DG 34:1

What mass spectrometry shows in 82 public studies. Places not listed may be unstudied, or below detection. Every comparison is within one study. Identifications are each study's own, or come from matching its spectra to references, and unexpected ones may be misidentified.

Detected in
blood plasma (Homo sapiens) | 12 studies
liver (Mus musculus) | 8 studies
blood serum (Homo sapiens) | 4 studies
feces (Homo sapiens) | 4 studies
blood plasma (Mus musculus) | 4 studies
cerebral cortex (Mus musculus) | 4 studies
head (Drosophila melanogaster) | 3 studies
blood plasma (Rattus norvegicus) | 3 studies
breast cancer cell lines (Homo sapiens) | 2 studies
kidney cancer cell lines (Homo sapiens) | 2 studies
liver cancer cell lines (Homo sapiens) | 2 studies
prostate cancer cell lines (Homo sapiens) | 2 studies
stomach cancer cell lines (Homo sapiens) | 2 studies
thyroid cancer cells (Homo sapiens) | 2 studies
urinary tract cancer cells (Homo sapiens) | 2 studies
subcutaneous adipose tissue (Homo sapiens) | 2 studies
visceral adipose tissue (Homo sapiens) | 2 studies
urine (Homo sapiens) | 2 studies
liver (Homo sapiens) | 2 studies
cecal contents (Mus musculus) | 2 studies
basal ganglia (Mus musculus) | 2 studies
cerebellum (Mus musculus) | 2 studies
hippocampus (Mus musculus) | 2 studies
hypothalamus (Mus musculus) | 2 studies
medulla (Mus musculus) | 2 studies
midbrain (Mus musculus) | 2 studies
olfactory bulb (Mus musculus) | 2 studies
pons (Mus musculus) | 2 studies
thalamus (Mus musculus) | 2 studies
lung airways (Mus musculus) | 2 studies
heart (Mus musculus) | 2 studies
feces (Mus musculus) | 2 studies
feces (microbial community with Homo sapiens) | 2 studies
bulb (Allium sativum) | 1 study
duodenum (Canis lupus familiaris) | 1 study
ileum (Canis lupus familiaris) | 1 study
fruit (Fragaria x ananassa) | 1 study
autonomic ganglia cancer cell lines (Homo sapiens) | 1 study
biliary tract cancer cell lines (Homo sapiens) | 1 study
bone cancer cell lines (Homo sapiens) | 1 study
central nervous system cancer cell lines (Homo sapiens) | 1 study
endometrium cancer cell lines (Homo sapiens) | 1 study
haematopoietic and lymphoid cancer cell lines (Homo sapiens) | 1 study
large intestine cancer cell lines (Homo sapiens) | 1 study
lung cancer cell lines (Homo sapiens) | 1 study
esophagus cancer cell lines (Homo sapiens) | 1 study
ovary cancer cell lines (Homo sapiens) | 1 study
pancreas cancer cell lines (Homo sapiens) | 1 study
pleura cancer cell lines (Homo sapiens) | 1 study
salivary gland cancer cell lines (Homo sapiens) | 1 study
skin cancer cell lines (Homo sapiens) | 1 study
soft tissue cancer cell lines (Homo sapiens) | 1 study
upper aerodigestive tract cancer cell lines (Homo sapiens) | 1 study
MDA-MB-468 cells (Homo sapiens) | 1 study
adipocytes (Homo sapiens) | 1 study
SKOV3IP1 cells (Homo sapiens) | 1 study
Huh-7 Lok cells (Homo sapiens) | 1 study
GSC 8-11 cells (Homo sapiens) | 1 study
pancreatic cyst fluid (Homo sapiens) | 1 study
AML cell lines (Homo sapiens) | 1 study
B-cell ALL cell lines (Homo sapiens) | 1 study
B-cell lymphoma cell lines (Homo sapiens) | 1 study
CML cell lines (Homo sapiens) | 1 study
Ewing sarcoma cell lines (Homo sapiens) | 1 study
T-cell ALL cell lines (Homo sapiens) | 1 study
T-cell lymphoma cell lines (Homo sapiens) | 1 study
bile duct cancer cell lines (Homo sapiens) | 1 study
chondrosarcoma cell lines (Homo sapiens) | 1 study
colorectal cancer cell lines (Homo sapiens) | 1 study
endometrial cancer cell lines (Homo sapiens) | 1 study
esophageal cancer cell lines (Homo sapiens) | 1 study
giant cell tumor cells (Homo sapiens) | 1 study
glioma cells (Homo sapiens) | 1 study
other leukemia cell lines (Homo sapiens) | 1 study
NSCLC cell lines (Homo sapiens) | 1 study
small cell lung cancer cells (Homo sapiens) | 1 study
Burkitt lymphoma cell lines (Homo sapiens) | 1 study
diffuse large B-cell lymphoma cell lines (Homo sapiens) | 1 study
Hodgkin lymphoma cell lines (Homo sapiens) | 1 study
medulloblastoma cell lines (Homo sapiens) | 1 study
melanoma cell lines (Homo sapiens) | 1 study
mesothelioma cell lines (Homo sapiens) | 1 study
multiple myeloma cells (Homo sapiens) | 1 study
neuroblastoma cell lines (Homo sapiens) | 1 study
osteosarcoma cell lines (Homo sapiens) | 1 study
ovarian cancer cell lines (Homo sapiens) | 1 study
pancreatic cancer cell lines (Homo sapiens) | 1 study
soft tissue sarcoma cells (Homo sapiens) | 1 study
upper aerodigestive cancer cells (Homo sapiens) | 1 study
K562 cells (Homo sapiens) | 1 study
jejunum lumen (Homo sapiens) | 1 study
BE(2) cells (Homo sapiens) | 1 study
CHLA-122 cells (Homo sapiens) | 1 study
CHLA-15 cells (Homo sapiens) | 1 study
hepatocytes (Homo sapiens) | 1 study
brain organoids (Homo sapiens) | 1 study
intestinal lumen (Homo sapiens) | 1 study
stool (Homo sapiens) | 1 study
HEK293T cells (Homo sapiens) | 1 study
thyroid (Homo sapiens) | 1 study
A375 cells (Homo sapiens) | 1 study
aortic valve (Homo sapiens) | 1 study
frontal cortex (Homo sapiens) | 1 study
temporal cortex (Brodmann area 38) (Homo sapiens) | 1 study
Hep3B cells (Homo sapiens) | 1 study
glioblastoma stem cells (Homo sapiens) | 1 study
fruit (Malus domestica) | 1 study
proximal small intestine (Mus musculus) | 1 study
distal small intestine (Mus musculus) | 1 study
dorsal root ganglion (Mus musculus) | 1 study
sciatic nerve (Mus musculus) | 1 study
epididymal adipose tissue (Mus musculus) | 1 study
skeletal muscle (Mus musculus) | 1 study
cecum (Mus musculus) | 1 study
cecum (Mus musculus with Bacteroides thetaiotaomicron) | 1 study
ear skin (Mus musculus) | 1 study
macrophages (Mus musculus) | 1 study
blood serum (Mus musculus) | 1 study
cerebrum (Mus musculus) | 1 study
CD4+ T cells (Mus musculus) | 1 study
portal vein plasma (Mus musculus) | 1 study
supraspinatus muscle (Rattus norvegicus) | 1 study
hippocampus (Rattus norvegicus) | 1 study
cortex (Rattus norvegicus) | 1 study
hypothalamus (Rattus norvegicus) | 1 study
gastrocnemius muscle (Rattus norvegicus) | 1 study
skeletal muscle (vastus lateralis) (Rattus norvegicus) | 1 study
heart (Rattus norvegicus) | 1 study
kidney (Rattus norvegicus) | 1 study
adrenal gland (Rattus norvegicus) | 1 study
colon (Rattus norvegicus) | 1 study
ovary (Rattus norvegicus) | 1 study
lung (Rattus norvegicus) | 1 study
small intestine (Rattus norvegicus) | 1 study
liver (Rattus norvegicus) | 1 study
brown adipose tissue (Rattus norvegicus) | 1 study
white adipose tissue (Rattus norvegicus) | 1 study
vena cava (Rattus norvegicus) | 1 study
fruit (Solanum lycopersicum) | 1 study
cultured cells (Trypanosoma brucei brucei) | 1 study

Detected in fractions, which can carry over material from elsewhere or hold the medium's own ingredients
corpus luteum, lipid droplets (Bos taurus) | 1 study
frontal cortex, extracellular vesicles (Homo sapiens) | 1 study
cultured cells, culture medium (Veillonella parvula) | 1 study

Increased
calcific vs mildly diseased section [tricuspid aortic valve tissue from female patients with fibro-calcific aortic valve disease]: 2× (n=6)
calcific vs mildly diseased section [tricuspid aortic valve tissue from male patients with fibro-calcific aortic valve disease]: 2.2× (n=8)
calcific vs mildly diseased section [bicuspid aortic valve tissue from male patients with fibro-calcific aortic valve disease]: 2.6× (n=4)
high-fat diet with placebo vs chow diet [plasma of 129S6/SvEvTac mice from Taconic Farms]: 2.1× (n=4)
male vs female, sedentary controls [blood plasma of adult male F344 rats vs blood plasma of adult female F344 rats]: 2× (n=5)
after meal vs before meal, high-fat diet [blood plasma of rats fed a high-fat diet]: 3.8× (n=10)
high-fat diet vs low-fat control diet, after meal [blood plasma of rats fed a high-fat diet vs blood plasma of rats fed a low-fat control diet]: 3.1× (n=10)
PTEN and TP53 knockout vs wild type, both 1 month old [human iPSC-derived brain organoids]: 2× (n=5)
PTEN, TP53, CDKN2A and CDKN2B knockout vs wild type, both 1 month old [human iPSC-derived brain organoids]: 1.9× (n=5)
PTEN and TP53 knockout vs wild type, both 4 months old [human iPSC-derived brain organoids]: 3.5× (n=5)
PTEN, TP53, CDKN2A and CDKN2B knockout vs wild type, both 4 months old [human iPSC-derived brain organoids]: 2.5× (n=5)
MMV688776 (0.5 µM, 5 h) vs DMSO [cultured bloodstream-form Trypanosoma brucei brucei strain 427 cells]: 4.8× (n=3)
MMV688796 (0.5 µM, 5 h) vs DMSO [cultured bloodstream-form Trypanosoma brucei brucei strain 427 cells]: 9× (n=3)
MMV688797 (0.5 µM, 5 h) vs DMSO [cultured bloodstream-form Trypanosoma brucei brucei strain 427 cells]: 3.6× (n=4)
MMV688958 (0.5 µM, 5 h) vs DMSO [cultured bloodstream-form Trypanosoma brucei brucei strain 427 cells]: 7.7× (n=4)
lactate plus nitrate vs lactate alone [Veillonella parvula cells grown anaerobically in SK medium]: 2.3× (n=3)
lactate plus nitrate vs nitrate alone [Veillonella parvula cells grown anaerobically in SK medium]: 2.5× (n=3)
vegan diet vs omnivore diet [stool of healthy adult volunteers]: 2.2× (n=8)
age 24 months vs birth [feces of infants and young children]: 2.3× (n=40)
age 6 months vs birth [feces of infants and young children]: 4.7× (n=40)
fatty acid-enriched medium vs untreated [cultured primary human hepatocytes]: 7× (n=4)
high-fat diet for mother and offspring vs control diet for both [liver of adult male C57BL/6 mice]: 2.6× (n=4)
db/db diabetic vs db/m control [sciatic nerve of mice]: 2.4× (n=10)

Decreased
cirrhosis vs normal liver histology [blood plasma from adult patients undergoing surgery]: 2× (n=20)
myriocin vs no myriocin, both on trans-unsaturated high-fat diet [blood plasma of Ldlr-/- mice fed a high-fat diet enriched in trans unsaturated fatty acids]: 2.8× (n=10)
fasted vs fed in TgL mice after tamoxifen [serum of adult mice]: 1.8× (n=4)
spt deletion vs wild type [Bacteroides thetaiotaomicron VPI-5482 cultures grown in minimal medium with lactose]: 1.7× (n=3)
high-fat diet vs control diet, at 24 weeks [dorsal root ganglia of male C57BL/6 mice]: 1.7× (n=10)
1000 nM methotrexate (24 h) vs vehicle [human K562 cells]: 2.1× (n=10)
aged (112 weeks) vs young (8 weeks) [liver of male C57BL/6J mice]: 1.7× (n=5)
myriocin vs no myriocin, both on cis-fatty-acid high-fat diet [liver of Ldlr-/- mice]: 2.2× (n=10)
myriocin vs no myriocin, both on trans-fatty-acid high-fat diet [liver of Ldlr-/- mice]: 2.3× (n=10)

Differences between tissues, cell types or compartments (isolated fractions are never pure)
liver vs pancreas cancer cell lines [Homo sapiens]: 2.8× higher (n=25)